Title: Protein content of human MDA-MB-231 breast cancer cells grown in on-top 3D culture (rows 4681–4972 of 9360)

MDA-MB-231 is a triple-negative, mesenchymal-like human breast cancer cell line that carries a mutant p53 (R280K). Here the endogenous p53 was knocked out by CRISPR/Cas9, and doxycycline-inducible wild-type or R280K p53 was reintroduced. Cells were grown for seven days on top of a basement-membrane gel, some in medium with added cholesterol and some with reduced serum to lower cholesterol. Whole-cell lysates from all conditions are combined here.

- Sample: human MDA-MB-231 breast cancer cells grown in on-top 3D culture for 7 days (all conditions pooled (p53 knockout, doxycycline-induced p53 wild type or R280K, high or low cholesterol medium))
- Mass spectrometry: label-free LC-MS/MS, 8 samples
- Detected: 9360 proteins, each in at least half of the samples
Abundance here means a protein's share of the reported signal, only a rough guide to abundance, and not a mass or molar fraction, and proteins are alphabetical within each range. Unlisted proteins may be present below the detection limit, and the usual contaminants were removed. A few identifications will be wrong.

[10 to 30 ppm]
gene	name
ABCA2	ATP-binding cassette sub-family A member 2
ACAD10	Acyl-CoA dehydrogenase family member 10
ACTR10	Actin-related protein 10
AIDA	Axin interactor, dorsalization-associated protein
ALAD	Delta-aminolevulinic acid dehydratase
ALG3	Dol-P-Man:Man(5)GlcNAc(2)-PP-Dol alpha-1,3-mannosyltransferase
ANTXR2	Anthrax toxin receptor 2
AP1S2	AP-1 complex subunit sigma-2
APOBEC3G	DNA dC->dU-editing enzyme APOBEC-3G
ARAP3	Arf-GAP with Rho-GAP domain, ANK repeat and PH domain-containing protein 3
ARHGAP22	Rho GTPase-activating protein 22
ARHGAP31	Rho GTPase-activating protein 31
ARIH1	E3 ubiquitin-protein ligase ARIH1
ASDURF	ASNSD1 upstream open reading frame protein
ASPM	Abnormal spindle-like microcephaly-associated protein
ATP6V1F	V-type proton ATPase subunit F
AURKA	Aurora kinase A
BABAM2	BRISC and BRCA1-A complex member 2
BAG5	BAG family molecular chaperone regulator 5
BCAT1	Branched-chain-amino-acid aminotransferase, cytosolic
BDH2	Dehydrogenase/reductase SDR family member 6
BECN1	Beclin-1
BLOC1S1	Biogenesis of lysosome-related organelles complex 1 subunit 1
BMPER	BMP-binding endothelial regulator protein
BORCS5	BLOC-1-related complex subunit 5
BORCS6	BLOC-1-related complex subunit 6
BRAP	BRCA1-associated protein
C6orf47	Uncharacterized protein C6orf47
CACTIN	Splicing factor Cactin
CAPN7	Calpain-7
CCDC12	Coiled-coil domain-containing protein 12
CCDC25	Coiled-coil domain-containing protein 25
CCDC43	Coiled-coil domain-containing protein 43
CCDC59	Thyroid transcription factor 1-associated protein 26
CCNY	Cyclin-Y
CD109	CD109 antigen
CDCA8	Borealin
CDK2	Cyclin-dependent kinase 2
CDS2	Phosphatidate cytidylyltransferase 2
CEP290	Centrosomal protein of 290 kDa
CEP350	Centrosome-associated protein 350
CFH	Complement factor H
CHEK1	Serine/threonine-protein kinase Chk1
CHFR	E3 ubiquitin-protein ligase CHFR
CLCN3	H(+)/Cl(-) exchange transporter 3
CNOT2	CCR4-NOT transcription complex subunit 2
CNOT7	CCR4-NOT transcription complex subunit 7
COIL	Coilin
COMMD9	COMM domain-containing protein 9
COQ7	NADPH-dependent 3-demethoxyubiquinone 3-hydroxylase, mitochondrial
COX15	Heme A synthase COX15
CPNE8	Copine-8
CRELD1	Protein disulfide isomerase CRELD1
CRYBG3	Very large A-kinase anchor protein
CTAGE1	cTAGE family member 2
CTCF	Transcriptional repressor CTCF
CTNNA2	Catenin alpha-2
CTNNAL1	Alpha-catulin
CTNNB1	Catenin beta-1
CTSH	Pro-cathepsin H
CTU1	Cytoplasmic tRNA 2-thiolation protein 1
CUL9	Cullin-9
CWC25	Pre-mRNA-splicing factor CWC25 homolog
CXADR	Coxsackievirus and adenovirus receptor
CYBC1	Cytochrome b-245 chaperone 1
DAB2IP	Disabled homolog 2-interacting protein
DCP1A	mRNA-decapping enzyme 1A
DOP1B	Protein DOP1B
DUS2	tRNA-dihydrouridine(20) synthase [NAD(P)+]-like
ECD	Protein ecdysoneless homolog
EEF1A2	Elongation factor 1-alpha 2
EIF1AD	Probable RNA-binding protein EIF1AD
EMC9	ER membrane protein complex subunit 9
ENOSF1	Mitochondrial enolase superfamily member 1
EPHX4	Epoxide hydrolase 4
EPM2AIP1	EPM2A-interacting protein 1
EXTL2	Exostosin-like 2
F10	Coagulation factor X
FAM111B	Serine protease FAM111B
FAM83H	Protein FAM83H
FAM98C	Protein FAM98C
FBLN1	Fibulin-1
FBP1	Fructose-1,6-bisphosphatase 1
FBXO38	F-box only protein 38
FKBP15	FK506-binding protein 15
FKRP	Ribitol 5-phosphate transferase FKRP
FLVCR2	Choline/ethanolamine transporter FLVCR2
GALNT5	Polypeptide N-acetylgalactosaminyltransferase 5
GCFC2	Intron Large complex component GCFC2
GDF15	Growth/differentiation factor 15
GGA2	ADP-ribosylation factor-binding protein GGA2
GGPS1	Geranylgeranyl pyrophosphate synthase
GGT1	Glutathione hydrolase 1 proenzyme
GLRX5	Glutaredoxin-related protein 5, mitochondrial
GOLGA7	Golgin subfamily A member 7
GPN1	GPN-loop GTPase 1
GPR107	Protein GPR107
GPR89A	Golgi pH regulator A
GRB10	Growth factor receptor-bound protein 10
GTF2H3	General transcription factor IIH subunit 3
GTF3C2	General transcription factor 3C polypeptide 2
GTF3C5	General transcription factor 3C polypeptide 5
HAUS1	HAUS augmin-like complex subunit 1
HDAC3	Histone deacetylase 3
HELZ	Probable helicase with zinc finger domain
HERC1	Probable E3 ubiquitin-protein ligase HERC1
HFE	Hereditary hemochromatosis protein
HLA-H	Putative HLA class I histocompatibility antigen, alpha chain H
HMOX1	Heme oxygenase 1
HOOK3	Protein Hook homolog 3
HSCB	Iron-sulfur cluster co-chaperone protein HscB
IKBKE	Inhibitor of nuclear factor kappa-B kinase subunit epsilon
INO80	Chromatin-remodeling ATPase INO80
INPP4A	Inositol polyphosphate-4-phosphatase type I A
INPP5F	Phosphatidylinositide phosphatase SAC2
IRAK1	Interleukin-1 receptor-associated kinase 1
ISG20L2	Interferon-stimulated 20 kDa exonuclease-like 2
ITM2B	Integral membrane protein 2B
ITM2C	Integral membrane protein 2C
ITPA	Inosine triphosphate pyrophosphatase
KDM3A	Lysine-specific demethylase 3A
KLC3	Kinesin light chain 3
KYAT1	Kynurenine--oxoglutarate transaminase 1
LEO1	RNA polymerase-associated protein LEO1
LGR4	Leucine-rich repeat-containing G-protein coupled receptor 4
LIG4	DNA ligase 4
LPGAT1	Acyl-CoA:lysophosphatidylglycerol acyltransferase 1
LRCH1	Leucine-rich repeat and calponin homology domain-containing protein 1
LRCH3	DISP complex protein LRCH3
LRP6	Low-density lipoprotein receptor-related protein 6
MADD	MAP kinase-activating death domain protein
MAEA	E3 ubiquitin-protein transferase MAEA
MALT1	Mucosa-associated lymphoid tissue lymphoma translocation protein 1
MCAT	Malonyl-CoA-acyl carrier protein transacylase, mitochondrial
MED30	Mediator of RNA polymerase II transcription subunit 30
METTL16	RNA N(6)-adenosine-methyltransferase METTL16
MGAT4B	Alpha-1,3-mannosyl-glycoprotein 4-beta-N-acetylglucosaminyltransferase B
MIEN1	Migration and invasion enhancer 1
MIGA1	Mitoguardin 1
MILR1	Allergin-1
MINK1	Misshapen-like kinase 1
MIS12	Protein MIS12 homolog
MLF2	Myeloid leukemia factor 2
MMTAG2	Multiple myeloma tumor-associated protein 2
MRPL35	Large ribosomal subunit protein bL35m
MRPS11	Small ribosomal subunit protein uS11m
MRPS18A	Large ribosomal subunit protein mL66
MT-ATP6	ATP synthase F(0) complex subunit a
MT-ND5	NADH-ubiquinone oxidoreductase chain 5
MTERF4	Transcription termination factor 4, mitochondrial
MYD88	Myeloid differentiation primary response protein MyD88
MYO1D	Unconventional myosin-Id
NCOA6	Nuclear receptor coactivator 6
NDUFC2	NADH dehydrogenase [ubiquinone] 1 subunit C2
NDUFV3	NADH dehydrogenase [ubiquinone] flavoprotein 3, mitochondrial
NECAP1	Adaptin ear-binding coat-associated protein 1
NHLRC3	NHL repeat-containing protein 3
NLRP2	NACHT, LRR and PYD domains-containing protein 2
NRDE2	Nuclear exosome regulator NRDE2
NSMCE3	Non-structural maintenance of chromosomes element 3 homolog
NSRP1	Nuclear speckle splicing regulatory protein 1
NUB1	NEDD8 ultimate buster 1
NUF2	Kinetochore protein Nuf2
OXSM	3-oxoacyl-[acyl-carrier-protein] synthase, mitochondrial
PACSIN3	Protein kinase C and casein kinase substrate in neurons protein 3
PAWR	PRKC apoptosis WT1 regulator protein
PAXX	Protein PAXX
PDCD2L	Programmed cell death protein 2-like
PDE6D	Retinal rod rhodopsin-sensitive cGMP 3',5'-cyclic phosphodiesterase subunit delta
PEAK1	Inactive tyrosine-protein kinase PEAK1
PHF23	PHD finger protein 23
PIKFYVE	1-phosphatidylinositol 3-phosphate 5-kinase
PIP4K2B	Phosphatidylinositol 5-phosphate 4-kinase type-2 beta
PLEKHA6	Pleckstrin homology domain-containing family A member 6
PLEKHA7	Pleckstrin homology domain-containing family A member 7
PLK1	Serine/threonine-protein kinase PLK1
PMS1	PMS1 protein homolog 1
PNKD	Probable thioesterase PNKD
PNMA2	Paraneoplastic antigen Ma2
PON3	Serum paraoxonase/lactonase 3
PPP3CC	Serine/threonine-protein phosphatase 2B catalytic subunit gamma isoform
PPP4R3B	Serine/threonine-protein phosphatase 4 regulatory subunit 3B
PRELP	Prolargin
PRNP	Major prion protein
PTDSS2	Phosphatidylserine synthase 2
RAB29	Ras-related protein Rab-7L1
RABGEF1	Rab5 GDP/GTP exchange factor
RAD18	E3 ubiquitin-protein ligase RAD18
RAF1	RAF proto-oncogene serine/threonine-protein kinase
RALGPS2	Ras-specific guanine nucleotide-releasing factor RalGPS2
RAP2B	Ras-related protein Rap-2b
RBM19	Probable RNA-binding protein 19
RBM42	RNA-binding protein 42
RBMS2	RNA-binding motif, single-stranded-interacting protein 2
RBMX	RNA-binding motif protein, X chromosome
RCOR1	REST corepressor 1
RELCH	RAB11-binding protein RELCH
RERE	Arginine-glutamic acid dipeptide repeats protein
RETREG3	Reticulophagy regulator 3
RGL2	Ral guanine nucleotide dissociation stimulator-like 2
RIMOC1	RAB7A-interacting MON1-CCZ1 complex subunit 1
RIOK2	Serine/threonine-protein kinase RIO2
RLF	Zinc finger protein Rlf
RNASEH2B	Ribonuclease H2 subunit B
RNASEH2C	Ribonuclease H2 subunit C
RNF114	E3 ubiquitin-protein ligase RNF114
RPIA	Ribose-5-phosphate isomerase
RSBN1	Lysine-specific demethylase 9
RSRC1	Serine/Arginine-related protein 53
RUNX1	Runt-related transcription factor 1
RWDD4	RWD domain-containing protein 4
SAA2	Serum amyloid A-2 protein
SCO1	Protein SCO1 homolog, mitochondrial
SDHAF4	Succinate dehydrogenase assembly factor 4, mitochondrial
SELENOH	Selenoprotein H
SEMA4B	Semaphorin-4B
SH2D4A	SH2 domain-containing protein 4A
SIAH1	E3 ubiquitin-protein ligase SIAH1
SIRT1	NAD-dependent protein deacetylase sirtuin-1
SIRT3	NAD-dependent protein deacetylase sirtuin-3, mitochondrial
SLC25A17	Peroxisomal membrane protein PMP34
SLC35B3	Adenosine 3'-phospho 5'-phosphosulfate transporter 2
SLC67A1	Solute carrier family 67 member A1
SLC6A6	Sodium- and chloride-dependent taurine transporter
SMG6	Telomerase-binding protein EST1A
SMIM12	Small integral membrane protein 12
SMYD2	N-lysine methyltransferase SMYD2
SP3	Transcription factor Sp3
SPAST	Spastin
SPOUT1	28S rRNA (uridine-N(3))-methyltransferase
SRP19	Signal recognition particle 19 kDa protein
SS18	Protein SSXT
ST3GAL4	CMP-N-acetylneuraminate-beta-galactosamide-alpha-2,3-sialyltransferase 4
ST3GAL5	Lactosylceramide alpha-2,3-sialyltransferase
STIM2	Stromal interaction molecule 2
STK11IP	Serine/threonine-protein kinase 11-interacting protein
STK24	Serine/threonine-protein kinase 24
STK38L	Serine/threonine-protein kinase 38-like
SUDS3	Sin3 histone deacetylase corepressor complex component SDS3
SUV39H1	Histone-lysine N-methyltransferase SUV39H1
SYNRG	Synergin gamma
TAF4	Transcription initiation factor TFIID subunit 4
TANK	TRAF family member-associated NF-kappa-B activator
TAPT1	Transmembrane anterior posterior transformation protein 1 homolog
TCF25	Ribosome quality control complex subunit TCF25
TEP1	Telomerase protein component 1
TERF2IP	Telomeric repeat-binding factor 2-interacting protein 1
TGFB1	Transforming growth factor beta-1 proprotein
TGFBI	Transforming growth factor-beta-induced protein ig-h3
TGFBR3	Transforming growth factor beta receptor type 3
THG1L	Probable tRNA(His) guanylyltransferase
TM7SF2	Delta(14)-sterol reductase TM7SF2
TMEM223	Transmembrane protein 223
TOM1L2	TOM1-like protein 2
TP53I3	Quinone oxidoreductase PIG3
TPMT	Thiopurine S-methyltransferase
TRIM3	Tripartite motif-containing protein 3
TRIM32	E3 ubiquitin-protein ligase TRIM32
TRMT2B	tRNA (uracil-5-)-methyltransferase homolog B
TRMT61A	tRNA (adenine(58)-N(1))-methyltransferase catalytic subunit TRMT61A
TSPAN6	Tetraspanin-6
TSR2	Pre-rRNA-processing protein TSR2 homolog
TTC7A	Tetratricopeptide repeat protein 7A
TTPAL	Alpha-tocopherol transfer protein-like
TUSC3	Dolichyl-diphosphooligosaccharide--protein glycosyltransferase subunit TUSC3
TYW1	S-adenosyl-L-methionine-dependent tRNA 4-demethylwyosine synthase TYW1
UBE2D1	Ubiquitin-conjugating enzyme E2 D1
UBE2J1	Ubiquitin-conjugating enzyme E2 J1
UBE2S	Ubiquitin-conjugating enzyme E2 S
UIMC1	BRCA1-A complex subunit RAP80
UNC93B1	Protein unc-93 homolog B1
USP32	Ubiquitin carboxyl-terminal hydrolase 32
UVRAG	UV radiation resistance-associated gene protein
VEZT	Vezatin
VMP1	Vacuole membrane protein 1
VPS13B	Intermembrane lipid transfer protein VPS13B
VPS13D	Intermembrane lipid transfer protein VPS13D
VPS37C	Vacuolar protein sorting-associated protein 37C
WASH3P	Putative WAS protein family homolog 3
WDR89	WD repeat-containing protein 89
WRAP73	WD repeat-containing protein WRAP73
WWP2	NEDD4-like E3 ubiquitin-protein ligase WWP2
XPNPEP3	Xaa-Pro aminopeptidase 3
ZBTB7A	Zinc finger and BTB domain-containing protein 7A
ZC3H7A	Zinc finger CCCH domain-containing protein 7A
ZFP36L2	mRNA decay activator protein ZFP36L2
ZFYVE1	Zinc finger FYVE domain-containing protein 1
ZNF148	Zinc finger protein 148
ZNF579	Zinc finger protein 579
ZNF800	Zinc finger protein 800
ZNHIT6	Box C/D snoRNA protein 1
ZZEF1	Zinc finger ZZ-type and EF-hand domain-containing protein 1